== Klebsiella pneumoniae strain AJ055 proteome in human serum versus RPMI 1640 medium ==

Overnight Luria broth cultures of a clinical Klebsiella pneumoniae isolate were transferred into pooled human serum or into RPMI 1640 medium and shaken at 37 °C. Whole-cell proteomes were then compared by label-free SWATH mass spectrometry. Human serum serves as a model of the bloodstream during sepsis.

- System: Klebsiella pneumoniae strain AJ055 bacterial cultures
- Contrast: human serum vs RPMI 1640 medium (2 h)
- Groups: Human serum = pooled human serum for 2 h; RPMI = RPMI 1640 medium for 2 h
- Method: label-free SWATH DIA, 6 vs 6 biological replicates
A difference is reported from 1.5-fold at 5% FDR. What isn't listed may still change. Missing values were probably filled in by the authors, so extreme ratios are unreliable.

Of 1691 proteins compared, 111 were higher and 63 lower in “Human serum” than in “RPMI”.

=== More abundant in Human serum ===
- pduJ, propanediol utilization microcompartment protein PduA; 64×, 6/6 agree
- pduA, propanediol utilization microcompartment protein PduA; 33×, 6/6 agree
- pduE, propanediol dehydratase small subunit PduE; 30×, 6/6 agree
- pduB, propanediol utilization microcompartment protein PduB; 19×, 6/6 agree
- pduK, BMC domain-containing protein; 18×, 6/6 agree
- tynA, primary-amine oxidase; 17×, 6/6 agree
- gldA, glycerol dehydrogenase; 15×, 6/6 agree
- pduD, propanediol dehydratase medium subunit PduD; 15×, 6/6 agree
- fsa, Fructose-6-phosphate aldolase; 14×, 6/6 agree
- pduC, propanediol dehydratase large subunit PduC; 12×, 6/6 agree
- pduQ, 1-propanol dehydrogenase PduQ; 11×, 6/6 agree
- aglB_1, 6-phospho-alpha-glucosidase; 10×, 6/6 agree
- pduP, CoA-acylating propionaldehyde dehydrogenase PduP; 10×, 6/6 agree
- KPK_3709, formate C-acetyltransferase/glycerol dehydratase family glycyl radical enzyme; 9.2×, 6/6 agree
- artJ, arginine ABC transporter substrate-binding protein; 7.8×, 6/6 agree
- cobM, cobalt-precorrin-4 methyltransferase; 7.6×, 6/6 agree
- pduL, phosphate propanoyltransferase; 7.2×, 6/6 agree
- cbiK, sirohydrochlorin cobaltochelatase; 7×, 6/6 agree
- iolG, Inositol 2-dehydrogenase; 6.9×, 6/6 agree
- iolE, Inosose dehydratase; 6.3×, 6/6 agree
- cspD, cold shock-like protein CspD; 6.2×, 6/6 agree
- cobJ, precorrin-3B C(17)-methyltransferase; 6×, 6/6 agree
- KPK_3448, glycine zipper 2TM domain-containing protein; 5.9×, 6/6 agree
- lldD, L-lactate dehydrogenase; 5.5×, 6/6 agree
- cobH, cobalt-precorrin-8 methylmutase; 5.5×, 6/6 agree
- KPK_4303, Gfo/Idh/MocA family oxidoreductase; 5.4×, 6/6 agree
- KPK_2225, basic amino acid ABC transporter substrate-binding protein; 5×, 6/6 agree
- gsp, bifunctional glutathionylspermidine amidase/synthase; 4.3×, 6/6 agree
- malE, maltose/maltodextrin ABC transporter substrate-binding protein MalE; 4.3×, 6/6 agree
- KPK_4998, inosose isomerase; 4×, 6/6 agree
- KPK_4994, 5-dehydro-2-deoxygluconokinase; 3.9×, 6/6 agree
- argF, ornithine carbamoyltransferase; 3.9×, 6/6 agree
- feoB, Fe(2+) transporter permease subunit FeoB; 3.7×, 6/6 agree
- pduO, two-domain cob(I)yrinic acid a,c-diamide adenosyltransferase PduO; 3.6×, 6/6 agree
- cbiA, cobyrinate a,c-diamide synthase; 3.6×, 6/6 agree
- malK, maltose/maltodextrin ABC transporter ATP-binding protein MalK; 3.4×, 6/6 agree
- pduW, Propionate kinase; 3.4×, 6/6 agree
- KPK_3443, LysM peptidoglycan-binding domain-containing protein; 3.3×, 6/6 agree
- argD, aspartate aminotransferase family protein; 3.3×, 6/6 agree
- cobI, cobalt-factor II C(20)-methyltransferase; 3.2×, 6/6 agree
- gyaR, phosphoglycerate dehydrogenase; 3.2×, 6/6 agree
- KPK_0164, DUF4862 family protein; 3×, 6/6 agree
- fdoH, formate dehydrogenase subunit beta; 2.9×, 6/6 agree
- araF, arabinose ABC transporter substrate-binding protein; 2.9×, 6/6 agree
- mmsA, CoA-acylating methylmalonate-semialdehyde dehydrogenase; 2.9×, 6/6 agree
- argC, N-acetyl-gamma-glutamyl-phosphate reductase; 2.9×, 6/6 agree
- cobQ, Cobyric acid synthase; 2.8×, 6/6 agree
- malF, maltose ABC transporter permease MalF; 2.8×, 6/6 agree
- KPK_4991, 3D-(3,5/4)-trihydroxycyclohexane-1,2-dione acylhydrolase (decyclizing); 2.8×, 6/6 agree
- malM, maltose operon protein MalM; 2.8×, 6/6 agree
- KPK_0803, DUF1889 family protein; 2.8×, 6/6 agree
- KPK_5555, Putative esterase; 2.7×, 6/6 agree
- bssR, biofilm formation regulator BssR; 2.6×, 6/6 agree
- KPK_2903, N-acetylmuramic acid 6-phosphate etherase; 2.6×, 6/6 agree
- KPK_2875, dimethyl sulfoxide reductase subunit A; 2.6×, 6/6 agree
- fdoG, formate dehydrogenase-N subunit alpha; 2.4×, 6/6 agree
- KPK_2173, LysR family transcriptional regulator; 2.3×, 5/6 agree
- cydB, cytochrome d ubiquinol oxidase subunit II; 2.3×, 6/6 agree
- KPK_1202, ribosome-associated translation inhibitor RaiA; 2.3×, 6/6 agree
- fruA, PTS fructose transporter subunit IIBC; 2.3×, 6/6 agree
- dmsB_1, dimethylsulfoxide reductase subunit B; 2.2×, 6/6 agree
- iolH, sugar phosphate isomerase/epimerase; 2.2×, 6/6 agree
- KPK_2313, membrane protein; 2.2×, 6/6 agree
- KPK_2772, DUF4177 domain-containing protein; 2.2×, 6/6 agree
- ftsI, peptidoglycan glycosyltransferase FtsI; 2.1×, 6/6 agree
- olgA, aldehyde dehydrogenase; 2.1×, 6/6 agree
- KPK_4996, 5-deoxy-glucuronate isomerase; 2.1×, 6/6 agree
- KPK_2168, methionine synthase; 2×, 6/6 agree
- KPK_3712, DUF1479 domain-containing protein; 1.9×, 6/6 agree
- metF, methylenetetrahydrofolate reductase; 1.9×, 6/6 agree
- dmsB_2, dimethylsulfoxide reductase subunit B; 1.9×, 6/6 agree
- aspA, aspartate ammonia-lyase; 1.9×, 6/6 agree
- pckA, phosphoenolpyruvate carboxykinase (ATP); 1.9×, 6/6 agree
- argB, Acetylglutamate kinase; 1.9×, 6/6 agree
- KPK_4893, ABC transporter ATP-binding protein/permease; 1.8×, 6/6 agree
- argH, Argininosuccinate lyase; 1.8×, 6/6 agree
- KPK_1606, two-component system response regulator BtsR; 1.8×, 6/6 agree
- metQ, MetQ/NlpA family lipoprotein; 1.8×, 6/6 agree
- glpT, glycerol-3-phosphate transporter; 1.8×, 6/6 agree
- waaA, 3-deoxy-D-manno-octulosonic acid transferase; 1.8×, 6/6 agree
- glpD, glycerol-3-phosphate dehydrogenase; 1.8×, 6/6 agree
- cydA, cytochrome bd-I ubiquinol oxidase subunit CydA; 1.7×, 6/6 agree
- KPK_4287, Putative lipoprotein; 1.7×, 6/6 agree
- frdB, succinate dehydrogenase/fumarate reductase iron-sulfur subunit; 1.7×, 6/6 agree
- KPK_4892, HlyD family efflux transporter periplasmic adaptor subunit; 1.7×, 6/6 agree
- uspF, universal stress protein UspF; 1.7×, 6/6 agree
- KPK_0214, tetratricopeptide repeat protein; 1.7×, 6/6 agree
- KPK_4002, ABC transporter substrate-binding protein; 1.7×, 6/6 agree
- potA, spermidine/putrescine ABC transporter ATP-binding protein PotA; 1.7×, 6/6 agree
- proP, proline/glycine betaine transporter ProP; 1.6×, 6/6 agree
- hutH, Histidine ammonia-lyase; 1.6×, 6/6 agree
- KPK_0672, UPF0441 protein KPK_0672; 1.6×, 6/6 agree
- metI, methionine ABC transporter permease MetI; 1.6×, 6/6 agree
- exbB, biopolymer transporter ExbB; 1.6×, 6/6 agree
- ompA, porin OmpA; 1.6×, 6/6 agree
- rihC, Non-specific ribonucleoside hydrolase RihC; 1.6×, 6/6 agree
- secA, Protein translocase subunit SecA; 1.6×, 6/6 agree
- KPK_4026, cation-transporting P-type ATPase; 1.6×, 6/6 agree
- argG, Argininosuccinate synthase; 1.6×, 6/6 agree
- sdaA, L-serine ammonia-lyase; 1.6×, 6/6 agree
- hutU, Urocanate hydratase; 1.6×, 6/6 agree
- mltG, cell division protein YceG; 1.6×, 6/6 agree
- sbmC, DNA gyrase inhibitor; 1.6×, 6/6 agree
- KPK_1854, DUF808 domain-containing protein; 1.6×, 6/6 agree
- tsx, nucleoside-specific channel-forming protein Tsx; 1.6×, 6/6 agree
- livJ, branched-chain amino acid ABC transporter substrate-binding protein; 1.5×, 6/6 agree
- KPK_2058, sugar ABC transporter substrate-binding protein; 1.5×, 6/6 agree
- uspC, universal stress protein UspC; 1.5×, 6/6 agree
- blc_1, outer membrane lipoprotein Blc; 1.5×, 6/6 agree
- ahpC, alkyl hydroperoxide reductase subunit C; 1.5×, 6/6 agree
- KPK_4320, DUF3251 domain-containing protein; 1.5×, 6/6 agree

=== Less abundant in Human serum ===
- KPK_2951, putative selenium delivery protein YdfZ; 26×, 6/6 agree
- KPK_1979, DUF1971 domain-containing protein; 12×, 6/6 agree
- hcr, NADH oxidoreductase; 9.7×, 6/6 agree
- KPK_2078, DUF1883 domain-containing protein; 8.2×, 6/6 agree
- nirB, nitrite reductase large subunit; 7.3×, 6/6 agree
- budC, (S)-acetoin forming diacetyl reductase; 6.9×, 6/6 agree
- ytfE, Iron-sulfur cluster repair protein YtfE; 5.6×, 6/6 agree
- hypB, hydrogenase nickel incorporation protein HypB; 5.1×, 6/6 agree
- cds1, PLP-dependent cysteine synthase family protein; 4.7×, 6/6 agree
- purT, Formate-dependent phosphoribosylglycinamide formyltransferase; 4.3×, 6/6 agree
- purH, Bifunctional purine biosynthesis protein PurH; 4×, 6/6 agree
- hcp, Hydroxylamine reductase; 4×, 6/6 agree
- thrB, Homoserine kinase; 3.8×, 6/6 agree
- KPK_3346, cysteine hydrolase; 3.7×, 6/6 agree
- nirD, nitrite reductase small subunit NirD; 3.3×, 6/6 agree
- cfa, cyclopropane fatty acyl phospholipid synthase; 3.3×, 5/6 agree
- KPK_4106, ATP-NAD/AcoX kinase; 3.3×, 6/6 agree
- thrA, bifunctional aspartate kinase/homoserine dehydrogenase I; 3.3×, 6/6 agree
- purD, phosphoribosylamine--glycine ligase; 3.2×, 6/6 agree
- KPK_4092, lysine decarboxylase CadA; 3.2×, 6/6 agree
- purL, phosphoribosylformylglycinamidine synthase; 3.1×, 6/6 agree
- fdhA, formate dehydrogenase subunit alpha; 3×, 6/6 agree
- KPK_4847, CobW/P47K family protein; 3×, 6/6 agree
- ilvC, Ketol-acid reductoisomerase (NADP(+)); 2.8×, 6/6 agree
- purE, 5-(carboxyamino)imidazole ribonucleotide mutase; 2.6×, 6/6 agree
- KPK_1868, DUF2594 family protein; 2.6×, 6/6 agree
- purC, Phosphoribosylaminoimidazole-succinocarboxamide synthase; 2.5×, 6/6 agree
- thrC, threonine synthase; 2.5×, 6/6 agree
- purM, Phosphoribosylformylglycinamidine cyclo-ligase; 2.4×, 6/6 agree
- queA, S-adenosylmethionine:tRNA ribosyltransferase-isomerase; 2.4×, 6/6 agree
- tehB, tellurite resistance methyltransferase TehB; 2.4×, 6/6 agree
- gpmI, 2,3-bisphosphoglycerate-independent phosphoglycerate mutase; 2.4×, 6/6 agree
- narH, nitrate reductase subunit beta; 2.3×, 6/6 agree
- chaC, gamma-glutamylcyclotransferase; 2.2×, 5/6 agree
- leuB, 3-isopropylmalate dehydrogenase; 2.2×, 6/6 agree
- KPK_0064, alkylhydroperoxidase; 2.2×, 6/6 agree
- gntK, gluconokinase; 2.2×, 6/6 agree
- purK, 5-(carboxyamino)imidazole ribonucleotide synthase; 2.2×, 6/6 agree
- hmp, NO-inducible flavohemoprotein; 2.2×, 6/6 agree
- leuA, 2-isopropylmalate synthase; 2.1×, 6/6 agree
- KPK_1600, ABC transporter substrate-binding protein; 2.1×, 6/6 agree
- purF, amidophosphoribosyltransferase; 2.1×, 6/6 agree
- narG, nitrate reductase subunit alpha; 2×, 6/6 agree
- leuC, 3-isopropylmalate dehydratase large subunit; 2×, 6/6 agree
- narL, two-component system response regulator NarL; 2×, 6/6 agree
- glnA, glutamate--ammonia ligase; 2×, 6/6 agree
- KPK_1155, ABC transporter substrate-binding protein; 1.9×, 6/6 agree
- leuD, 3-isopropylmalate dehydratase small subunit; 1.8×, 6/6 agree
- pflB, formate C-acetyltransferase; 1.8×, 6/6 agree
- KPK_0305, DUF2756 family protein; 1.7×, 6/6 agree
- edd, phosphogluconate dehydratase; 1.7×, 6/6 agree
- paaY, phenylacetic acid degradation protein PaaY; 1.7×, 6/6 agree
- purN, phosphoribosylglycinamide formyltransferase; 1.7×, 6/6 agree
- gph, phosphoglycolate phosphatase; 1.7×, 6/6 agree
- KPK_1467, pyridoxal phosphate-dependent aminotransferase; 1.7×, 6/6 agree
- ppc, Phosphoenolpyruvate carboxylase; 1.7×, 6/6 agree
- uvrY, two-component system response regulator UvrY; 1.6×, 6/6 agree
- serA, phosphoglycerate dehydrogenase; 1.6×, 6/6 agree
- csrA, Translational regulator CsrA; 1.6×, 6/6 agree
- slyB, outer membrane lipoprotein SlyB; 1.6×, 6/6 agree
- metK, S-adenosylmethionine synthase; 1.5×, 6/6 agree
- grcA, Autonomous glycyl radical cofactor; 1.5×, 6/6 agree
- guaB, IMP dehydrogenase; 1.5×, 6/6 agree

Many proteins of the pdu operon for 1,2-propanediol utilization rise in serum, including PduQ and PduL, along with enzymes of cobalamin synthesis and myo-inositol breakdown. The proteins that fall include nitrite reductase (NirB, NirD), Hcr, Hcp and YtfE, which respond to nitrate and nitric oxide. Purine and threonine synthesis enzymes also fall in serum.